## Chenodeoxycholic acid sulfate

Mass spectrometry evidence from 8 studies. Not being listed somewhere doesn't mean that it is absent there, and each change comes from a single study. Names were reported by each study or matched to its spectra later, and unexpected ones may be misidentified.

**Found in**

- blood plasma (Homo sapiens)	2 studies
- colon contents (Mus musculus)	2 studies
- cecal contents (Mus musculus)	2 studies
- cecum (Mus musculus with Escherichia coli)	1 study
- cecum (Mus musculus)	1 study
- colon mucosa (Mus musculus)	1 study
- stomach contents (Mus musculus)	1 study
- proximal small intestine contents (Mus musculus)	1 study
- mid small intestine contents (Mus musculus)	1 study
- distal small intestine contents (Mus musculus)	1 study
- blood plasma (Rattus norvegicus)	1 study
- feces (microbial community with Homo sapiens)	1 study

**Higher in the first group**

- caecal contents of adult male colonized germ-free C57BL/6J mice; restraint stress (collected immediately) vs naive: 5.8x (n=7)